UPF0500 protein C1orf216 (C1orf216), Homo sapiens

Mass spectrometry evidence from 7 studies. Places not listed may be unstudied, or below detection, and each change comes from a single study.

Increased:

* human IMR90 lung fibroblasts; 8 uM Bortezomib (4 h) vs untreated, proliferative cells: 2.4× (n=4)
* human IMR90 lung fibroblasts; 8 uM Bortezomib (4 h) vs untreated, senescent cells: 2.7× (n=4)

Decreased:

* human DLD-1 colorectal cancer cells; WEHI-092 (10 µM, 6 h) vs DMSO: 20× (n=5)
* human DLD-1 colorectal adenocarcinoma cells; WEHI-092 (6 h) vs DMSO: 20× (n=5)
* human MD55A3 melanoma cells; IFNγ (250 U/ml, 48 h) vs untreated: quantified only in Untreated (n=2)
* human NCI-H660 cells; compound T (48 h) vs DMSO: quantified only in H660 DMSO (n=3)

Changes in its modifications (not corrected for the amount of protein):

* S126 phosphorylation (Q8TAB5): human NCI-H358 lung cancer cells; MRTX1257 (72 h) vs DMSO: 2.3× higher (n=4)
* S62 phosphorylation (Q8TAB5): human DLD-1 cells; 10% serum (10 min) vs untreated: 21× lower (n=4)
* S64 phosphorylation (Q8TAB5): human RPE1 epithelial cells; DYRK1B-SFB overexpression (doxycycline, 36 h) vs DYRK1B control line: 1.3× higher (n=2)